# VIPAS39 – Spermatogenesis-defective protein 39 homolog, Gallus gallus

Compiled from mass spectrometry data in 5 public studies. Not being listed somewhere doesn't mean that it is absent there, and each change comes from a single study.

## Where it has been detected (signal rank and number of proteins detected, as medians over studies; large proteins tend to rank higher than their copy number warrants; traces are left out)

DT40 cells — no. 2400 of 5100 (2 studies, 2000 to 2700)
bursa of Fabricius (Gallus gallus with Reticuloendotheliosis virus) — no. 2700 of 5600 (1 study)
brain — no. 3500 of 6300 (1 study)
chondrogenic micromass culture — no. 3600 of 5900 (1 study)